Title: OSBPL8 – Oxysterol-binding protein-related protein 8, Homo sapiens (entries 1 to 297 of 892)

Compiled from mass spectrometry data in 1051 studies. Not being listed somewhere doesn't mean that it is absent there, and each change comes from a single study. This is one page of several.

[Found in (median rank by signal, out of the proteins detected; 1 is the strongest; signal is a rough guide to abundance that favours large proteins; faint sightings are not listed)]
  LGG275 astrocytoma cells: #350 of 5300 (1 study)
  iPSC-derived neural cells: #500 of 8300 (1 study)
  skull: #370 of 4200 (2 studies, 160 to 580)
  valve interstitial cells: #500 of 7600 (1 study)
  KM12L4a cells: #460 of 5600 (1 study)
  MEL202 R625G-DEG cells: #610 of 7900 (1 study)
  LM2 cells: #630 of 7400 (1 study)
  iPSC-derived neuronal cells: #660 of 7600 (1 study)
  THP-1 macrophages (Homo sapiens with Vaccinia virus): #660 of 7200 (1 study)
  NALM-6 cells: #710 of 8100 (1 study)
  brain organoids (Homo sapiens with Oropouche virus): #600 of 5200 (1 study)
  N/TERT-1 keratinocytes: #730 of 6900 (1 study)
  SNU-C5 cells (Homo sapiens with Escherichia coli): #880 of 9100 (1 study)
  vertebra bone marrow: #680 of 5400 (1 study)
  AMO-1 cells: #680 of 5300 (1 study)
  skull bone marrow: #670 of 4300 (1 study)
  vertebra: #770 of 5700 (1 study)
  hepatic stellate cells: #830 of 6400 (1 study)
  pelvis: #760 of 5400 (1 study)
  SNU-C5 cells: #930 of 8000 (1 study)
  MRC-5 cells (Homo sapiens with Simian adenovirus Y25 with Severe acute respiratory syndrome coronavirus 2): #800 of 5900 (1 study)
  urothelial tumoroids: #650 of 3800 (1 study)
  SW480 and SW620 cells: #660 of 3700 (1 study)
  embryoid bodies: #960 of 7200 (1 study)
  diffuse intrinsic pontine glioma cells: #580 of 2600 (1 study)
  low-grade serous ovarian cancer cells: #660 of 3400 (1 study)
  MKN45 cells: #560 of 2400 (1 study)
  HLE-B3 cells: #780 of 4600 (1 study)
  Tig120 fibroblasts: #680 of 3500 (1 study)
  pelvis bone marrow: #860 of 5500 (1 study)
  NCI-H929 cells: #1100 of 8500 (1 study)
  TIG-3 cells: #960 of 6700 (1 study)
  urothelial tumor cells: #720 of 3700 (1 study)
  MNT-1 cells: #890 of 5800 (2 studies, 490 to 1300)
  proximal tubular epithelial cells: #940 of 6400 (1 study)
  HFE145 cells: #580 of 2400 (1 study)
  iPSC-derived endothelial cells: #990 of 6700 (1 study)
  COR-L24 cells: #1200 of 8500 (1 study)
  SW1710 cells: #640 of 2500 (1 study)
  MDA-MB-231-LM2 cells: #960 of 5600 (1 study)
  MOLT-4 cells: #970 of 5600 (2 studies, 910 to 1000)
  neutrophils: #720 of 3100 (4 studies, 560 to 2000)
  GSC456 glioblastoma stem cells: #1100 of 7000 (1 study)
  RKO cells: #980 of 5600 (8 studies, middle half 580 to 1500)
  NUGC-4 cells: #630 of 2300 (1 study)
  K029A cells: #1100 of 6600 (1 study)
  testis: #1000 of 5700 (1 study)
  CD4+ T cells: #1200 of 7700 (3 studies, 540 to 1900)
  iPSC-derived cortical neurons: #990 of 5500 (2 studies, 600 to 1400)
  HCCLM3 cells: #1000 of 5800 (1 study)
  HFFF-TERT fibroblasts (Homo sapiens with Human betaherpesvirus 5): #1100 of 7000 (2 studies, 980 to 1300)
  HFFF-TERT fibroblasts (Homo sapiens with human cytomegalovirus): #1000 of 5800 (1 study)
  CD8+ CAR-T cells: #1100 of 6400 (1 study)
  SW620 cells: #1100 of 6700 (4 studies, 720 to 2000)
  iPSC-derived neurons: #1100 of 6800 (6 studies, 790 to 1800)
  HBLAK cells: #680 of 2400 (1 study)
  foreskin fibroblasts: #1000 of 5100 (2 studies, 670 to 1300)
  D283 Med cells: #1400 of 9600 (1 study)
  MRC-5 cells: #980 of 4700 (2 studies, 820 to 1100)
  organotypic epidermis: #1200 of 6700 (1 study)
  VM-Cub-1 cells: #700 of 2400 (1 study)
  UPMD2 cells: #810 of 3200 (1 study)
  urothelial cells: #1300 of 7500 (1 study)
  RC-K8 cells: #1300 of 7800 (1 study)
  renal proximal tubular epithelial cells: #1300 of 7500 (1 study)
  renal proximal tubular epithelial cells (Homo sapiens with BK polyomavirus): #1300 of 7500 (1 study)
  CD4+CCR6+ T cells: #1000 of 5000 (1 study)
  1BR3-hTERT cells: #1300 of 7400 (1 study)
  coronary artery smooth muscle cells: #870 of 3400 (1 study)
  skin-derived mast cells: #950 of 4100 (1 study)
  urothelial cells (Homo sapiens with BK polyomavirus): #1300 of 7500 (1 study)
  retinal pigment epithelium: #1300 of 7100 (1 study)
  ML-2 cells: #1200 of 5800 (1 study)
  prefrontal cortex: #1400 of 8500 (1 study)
  HEL92.1.7 cells: #1200 of 5800 (1 study)
  JeKo-1 cells: #1200 of 5500 (1 study)
  kidney tubular epithelial cells: #1500 of 9200 (1 study)
  JJN-3 cells: #1500 of 8400 (1 study)
  premotor cortex: #980 of 3700 (1 study)
  peripheral blood leukemia cells: #1200 of 5600 (3 studies, 1200 to 1500)
  skin mast cells: #870 of 2900 (1 study)
  fibroblasts (Homo sapiens with Murine respirovirus): #1400 of 7300 (1 study)
  pluripotent stem cell-derived neurons: #1000 of 4100 (1 study)
  cervical squamous cell carcinoma cells: #1300 of 6300 (1 study)
  blood neutrophils: #1000 of 3800 (9 studies, middle half 1000 to 1100)
  92-1 cells: #900 of 2900 (1 study)
  SU.86.86 cells: #1500 of 7900 (1 study)
  SET-2 cells: #1300 of 5900 (1 study)
  Ewing sarcoma xenograft tumors (Homo sapiens with Mus musculus): #1300 of 5600 (1 study)
  cultured adipocytes: #1300 of 6000 (1 study)
  KBM-7 cells: #1500 of 7500 (1 study)
  fibroblasts (Homo sapiens with Human betaherpesvirus 5): #1400 of 6900 (1 study)
  iPSC-derived microglia: #1400 of 6700 (2 studies, 850 to 2000)
  prostate tumor orthograft (Homo sapiens with Mus musculus): #940 of 3000 (1 study)
  adipose tissue mast cells: #950 of 3000 (1 study)
  kidney tubulointerstitium: #1400 of 6800 (1 study)
  metastatic pancreatic ductal adenocarcinoma tumor: #1500 of 7000 (1 study)
  TEX cells: #1400 of 6800 (1 study)
  prostate cancer cells: #1500 of 7100 (3 studies, 380 to 1500)
  glioblastoma stem cells: #950 of 2900 (2 studies, 660 to 1200)
  HFFF-TERT fibroblasts: #1500 of 6900 (2 studies, 1400 to 1500)
  nasal mucosa: #1100 of 4000 (1 study)
  TT cells: #1600 of 8100 (1 study)
  KM12 cells: #1300 of 5500 (2 studies, 1200 to 1400)
  PSN1 cells: #1700 of 8900 (1 study)
  HFFF2 cells (Homo sapiens with Human betaherpesvirus 5): #1500 of 6800 (1 study)
  neural stem cells: #1600 of 8400 (2 studies, 1200 to 2100)
  CD34+ bone marrow cells: #1200 of 4100 (1 study)
  SEM cells: #1600 of 8100 (1 study)
  VCaP cells: #1400 of 6300 (2 studies, 1100 to 1800)
  LS180 cells: #1900 of 11000 (1 study)
  HFFF-TERT fibroblasts (Homo sapiens with Vaccinia virus): #1500 of 6900 (2 studies, 1500 to 1600)
  osteoblasts: #1600 of 7100 (1 study)
  cortical organoids: #1300 of 4900 (4 studies, 540 to 1500)
  HCT116 cells: #1400 of 5400 (29 studies, middle half 1000 to 1600)
  low-density neutrophils: #1100 of 3200 (1 study)
  OCI-Ly1 cells: #1700 of 7900 (1 study)
  bladder cancer cell lines: #1300 of 4900 (1 study)
  HPAC cells: #1500 of 6100 (1 study)
  Huh7 cells (Homo sapiens with MERS coronavirus): #1600 of 6900 (1 study)
  OV231 cells: #1600 of 7200 (1 study)
  A673 cells: #1500 of 5900 (2 studies, 1100 to 1800)
  memory T cells: #1400 of 5500 (1 study)
  U937 cells: #1400 of 5400 (6 studies, 640 to 2200)
  SK-N-BE(2) cells (Homo sapiens with Human alphaherpesvirus 3): #1400 of 5600 (1 study)
  peripheral blood mononuclear cells: #1500 of 6100 (4 studies, 800 to 3200)
  SCC-25 cells: #1100 of 3300 (1 study)
  T-ALL cells: #1700 of 7500 (1 study)
  induced neurons: #1500 of 5900 (5 studies, 1400 to 1500)
  UT-7 cells: #1500 of 5900 (1 study)
  iPSC-derived macrophages: #1300 of 4500 (4 studies, 1000 to 1900)
  HL-60 cells: #1500 of 5500 (4 studies, 770 to 2300)
  LNCaP cells: #1400 of 5000 (8 studies, middle half 950 to 1800)
  KYSE-270 cells: #1800 of 8300 (1 study)
  NB4 cells: #1400 of 4900 (2 studies, 1300 to 1400)
  pancreatic cancer cells: #1600 of 6300 (3 studies, 1200 to 2200)
  Panc 10.05 cells: #1500 of 5500 (1 study)
  SW480 cells: #1700 of 6900 (7 studies, 890 to 3400)
  NCI-H660 cells: #1900 of 9500 (1 study)
  embryonic stem cells: #1700 of 7200 (5 studies, 1300 to 3100)
  Huh7 cells (Homo sapiens with Severe acute respiratory syndrome coronavirus 2): #1700 of 7600 (1 study)
  AML blasts: #1500 of 5800 (2 studies, 1300 to 1800)
  naive T cells: #1500 of 5400 (1 study)
  SF188 cells: #1100 of 2800 (1 study)
  KG-1 cells: #1600 of 6000 (1 study)
  T cells: #1300 of 4400 (5 studies, 1200 to 1900)
  cardiac microtissue: #1200 of 3300 (1 study)
  iPSC-derived retinal pigment epithelium: #1800 of 7600 (1 study)
  SNU-423 cells: #1600 of 6600 (1 study)
  CD4+ CAR-T cells: #1400 of 5100 (1 study)
  MOLM-13 cells: #1600 of 5800 (3 studies, 1200 to 2500)
  giant cell tumor of bone cells: #1700 of 7000 (1 study)
  HSMM-C3 cells: #1300 of 4100 (1 study)
  U1 cells (Homo sapiens with Human immunodeficiency virus 1): #1600 of 6400 (1 study)
  Calu-3 cells: #1800 of 7400 (2 studies, 1200 to 2300)
  regulatory T cells: #1100 of 3100 (1 study)
  liver metastasis: #1700 of 7000 (1 study)
  dermal fibroblasts: #1600 of 5700 (9 studies, middle half 980 to 1800)
  fibroblasts (Homo sapiens with human cytomegalovirus): #1700 of 6600 (1 study)
  Ewing sarcoma cells: #1800 of 7300 (1 study)
  conventional CD4+ T cells: #1100 of 3000 (1 study)
  NCI-H1568 cells: #1800 of 7200 (1 study)
  iPSC-derived cardiac cells: #1700 of 6800 (1 study)
  intermediate monocytes: #1400 of 4100 (1 study)
  astrocytes (Homo sapiens with Human immunodeficiency virus 1 with Severe acute respiratory syndrome coronavirus 2): #1600 of 5600 (1 study)
  T-REx-293 cells: #1800 of 7100 (2 studies, 1500 to 2000)
  RS4;11 cells: #1600 of 5800 (1 study)
  AML cells: #1600 of 5800 (4 studies, 1400 to 2700)
  white matter: #1800 of 6900 (1 study)
  293T cells: #1900 of 7600 (1 study)
  22Rv1 cells: #1600 of 5600 (6 studies, 930 to 1900)
  HMC3 cells: #1900 of 8100 (2 studies, 1400 to 2400)
  peripheral blood leukocytes: #1400 of 4100 (1 study)
  peripheral blood AML blasts: #1600 of 5500 (1 study)
  A549 cells (Homo sapiens with Human adenovirus C serotype 5): #1600 of 5600 (1 study)
  induced pluripotent stem cells: #1900 of 7700 (15 studies, middle half 1500 to 2700)
  cardiac fibroblasts: #1200 of 3200 (2 studies)
  myospheres: #1100 of 2500 (1 study)
  myocardium: #1700 of 6000 (1 study)
  PNT1A cells: #1600 of 5300 (1 study)
  mesenchymal stem cells: #1500 of 4800 (4 studies, 640 to 2100)
  293T cells (Homo sapiens with Severe acute respiratory syndrome coronavirus 2): #1900 of 7600 (1 study)
  astrocytes (Homo sapiens with Severe acute respiratory syndrome coronavirus 2): #1600 of 5600 (1 study)
  HT-29 cells: #1900 of 7500 (5 studies, 1100 to 3100)
  OMM2.5 cells: #1300 of 3400 (1 study)
  MCF10A cells: #1800 of 6800 (6 studies, 1200 to 4300)
  MAST109 cells: #2100 of 8700 (1 study)
  iPSC-derived astrocytes: #1800 of 6800 (4 studies, 1300 to 3400)
  cardiac organoids: #1600 of 5000 (2 studies, 1500 to 1700)
  GP2d cells: #1800 of 6200 (1 study)
  Huh7 cells (Homo sapiens with SARS coronavirus): #1800 of 6500 (1 study)
  LOUCY cells: #1400 of 3600 (1 study)
  hippocampal graft (Homo sapiens with Mus musculus): #2000 of 7600 (1 study)
  P12-ICHIKAWA cells: #1300 of 3300 (1 study)
  PLB-985 cells: #1700 of 5900 (1 study)
  SH-SY5Y cells: #2000 of 7500 (12 studies, middle half 1700 to 2200)
  Calu-3 cells (Homo sapiens with Severe acute respiratory syndrome coronavirus 2): #1900 of 7400 (4 studies, 1500 to 2300)
  osteosarcoma cells: #1900 of 7100 (1 study)
  monocytes (Homo sapiens with Zika virus): #1200 of 2800 (1 study)
  RCC4 cells: #1800 of 6300 (1 study)
  articular chondrocytes: #1900 of 7200 (1 study)
  THP-1 macrophages: #1600 of 4800 (8 studies, middle half 1400 to 1700)
  GAMG cells: #1900 of 7000 (2 studies, 1600 to 2200)
  HFF cells infected with parasites (Toxoplasma gondii with Homo sapiens): #1400 of 4000 (1 study)
  MDA-MB-231 cells: #1600 of 4900 (31 studies, middle half 1100 to 2000)
  CD3+ T cells: #1300 of 3100 (1 study)
  SK-BR-3 cells: #1700 of 5600 (1 study)
  iris: #1200 of 2800 (1 study)
  Jurkat cells: #1800 of 6500 (15 studies, middle half 1600 to 2500)
  RH36 cells: #1500 of 4300 (1 study)
  OMM2.3 cells: #1300 of 3300 (1 study)
  cerebral organoids: #1800 of 6100 (6 studies, 1200 to 2200)
  OVCAR-8 cells: #1800 of 6300 (2 studies, 1500 to 2200)
  KM12C cells: #1900 of 6800 (1 study)
  2102Ep cells: #1300 of 3200 (1 study)
  double-positive cells: #1800 of 5800 (1 study)
  midbrain organoids: #1500 of 4400 (2 studies, 1400 to 1700)
  C-28/I2 cells: #1400 of 3800 (1 study)
  cultured breast cell line: #1900 of 6900 (1 study)
  bronchial epithelial cells (Homo sapiens with Severe acute respiratory syndrome coronavirus 2): #1700 of 5400 (1 study)
  ME-1 cells: #1800 of 5800 (1 study)
  MKL-1 cells (Homo sapiens with Merkel cell polyomavirus): #1500 of 3900 (1 study)
  iPSC-derived dopaminergic neurons: #2200 of 8800 (1 study)
  HPB-ALL cells: #1300 of 3200 (1 study)
  UMRC-2 cells: #1200 of 2400 (1 study)
  RD cells: #2100 of 7700 (2 studies, 1500 to 2600)
  fibroblasts: #1800 of 5700 (6 studies, 650 to 2700)
  HFFF2 cells: #1900 of 6700 (1 study)
  glioma stem cells: #2000 of 7000 (3 studies, 840 to 2500)
  THP-1 cells (Homo sapiens with Mycobacterium marinum): #1300 of 3100 (1 study)
  SIG-M5 cells: #1800 of 5800 (1 study)
  SK-N-BE(2) cells: #1900 of 6600 (2 studies, 1400 to 2500)
  dentate gyrus: #1700 of 4900 (1 study)
  oocytes: #1000 of 1900 (1 study)
  HEK293T cells (Homo sapiens with Severe acute respiratory syndrome coronavirus 2): #1700 of 5200 (1 study)
  CD34+ hematopoietic stem/progenitor cells: #2000 of 7000 (1 study)
  glioblastoma cells: #1900 of 6400 (5 studies, 1400 to 2300)
  KARPAS-45 cells: #1400 of 3400 (1 study)
  neurons: #1800 of 5800 (1 study)
  ARPE-19 cells: #2000 of 6600 (2 studies, 1500 to 2400)
  cultured cancer cells: #2200 of 8300 (1 study)
  microglia: #2100 of 7200 (1 study)
  PeTa cells: #1500 of 3700 (1 study)
  Huh7 cells: #2100 of 7400 (9 studies, middle half 1700 to 3100)
  bronchial epithelial cells (Homo sapiens with Severe acute respiratory syndrome-related coronavirus): #1800 of 5400 (1 study)
  mesangial cells: #2000 of 6800 (1 study)
  medulloblastoma tumor: #2200 of 8300 (1 study)
  KG-1a cells: #1900 of 6000 (1 study)
  hTERT RPE-1 cells: #2100 of 7100 (3 studies, 1300 to 3400)
  triple-negative breast cancer cells: #1200 of 2300 (1 study)
  monocyte-derived mature dendritic cells (Homo sapiens with Human alphaherpesvirus 1): #1500 of 3900 (1 study)
  KCNR cells: #2300 of 8700 (1 study)
  skeletal muscle myotubes: #1400 of 3400 (2 studies, 1000 to 1900)
  PEO1 cells: #1900 of 6300 (1 study)
  kidney cortex: #1700 of 4600 (2 studies, 1400 to 1900)
  Hep3B2.1-7 cells: #2000 of 6600 (1 study)
  HAP1 cells: #2100 of 7100 (9 studies, middle half 1900 to 2200)
  differentiated neural progenitor cells: #1900 of 5900 (1 study)
  OKF6/TERT1 cells: #1600 of 4100 (1 study)
  acute myeloid leukemia cells: #1600 of 4300 (1 study)
  monocyte-derived macrophages: #1600 of 4300 (9 studies, middle half 770 to 1700)
  mature monocyte-derived dendritic cells (Homo sapiens with human herpesvirus 2): #1500 of 3800 (1 study)
  HPAF-II cells: #1700 of 4900 (1 study)
  MIA PaCa-2 cells: #1900 of 6100 (8 studies, middle half 1600 to 2400)
  craniopharyngioma: #1500 of 3600 (1 study)
  WaGa cells (Homo sapiens with Merkel cell polyomavirus): #1600 of 4200 (1 study)
  synovial membrane: #2100 of 7000 (1 study)
  bile duct: #1700 of 4600 (1 study)
  CCRF-CEM cells: #1500 of 3600 (1 study)
  Flp-In T-REx 293 cells: #2300 of 8300 (1 study)
  EOL-1 cells: #1900 of 5900 (1 study)
  HUVEC-CS cells: #1900 of 5900 (1 study)
  WM239A cells: #2100 of 7200 (1 study)
  thymus: #1400 of 3100 (1 study)
  PL-21 cells: #1900 of 5700 (1 study)
  glioblastoma primary cells: #1400 of 3200 (1 study)
  hTERT-BJ-5ta fibroblasts: #1200 of 2300 (1 study)
  CD8+ T cells: #1300 of 2800 (2 studies, 1100 to 1500)
  DKFZ-BT66 cells: #1900 of 5700 (1 study)
  ALL-SIL cells: #1500 of 3300 (1 study)
  KM12SM cells: #2100 of 6700 (1 study)
  stem cell-derived cerebral organoids: #1900 of 5600 (1 study)
  A549 cells (Homo sapiens with Simian adenovirus Y25 with Severe acute respiratory syndrome coronavirus 2): #2000 of 6400 (1 study)
  astrocytes: #1800 of 4800 (2 studies, 1400 to 2100)
  neural progenitor cells: #2200 of 7300 (3 studies, 1600 to 2700)
  bronchial epithelial cells: #1900 of 5500 (1 study)
  NB1 cells: #2400 of 8300 (2 studies, 1700 to 3000)
  OCI-AML2 cells: #1900 of 5200 (2 studies, 1800 to 1900)
  Kasumi-1 cells: #1700 of 4500 (3 studies, 1700 to 2700)
  Mast97 cells: #2400 of 8700 (1 study)
  BT-549 cells: #2200 of 7200 (2 studies, 1800 to 2600)
  skin fibroblasts: #1700 of 4100 (9 studies, middle half 1200 to 1800)
  T47D cells: #1900 of 5600 (5 studies, 710 to 2900)
  monocyte-derived mature dendritic cells (Homo sapiens with Human alphaherpesvirus 2): #1600 of 3900 (1 study)
  MOLT-16 cells: #1500 of 3400 (1 study)
  limbal epithelial stem cells: #1700 of 4100 (1 study)
  HEK293 cells: #2100 of 6700 (38 studies, middle half 1400 to 2800)